# Mesocricetus auratus Mrpl27 (39S ribosomal protein L27 mitochondrial)

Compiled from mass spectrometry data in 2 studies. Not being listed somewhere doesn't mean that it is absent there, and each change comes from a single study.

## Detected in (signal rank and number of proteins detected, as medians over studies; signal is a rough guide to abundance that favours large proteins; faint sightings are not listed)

inferior colliculus; no. 3200 of 5000 (1 study)
BHK-21 cells; no. 4600 of 7000 (1 study)

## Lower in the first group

hamster BHK-21 fibroblast cells; 4 °C cold exposure vs 37 °C: 1.3-fold (n=4)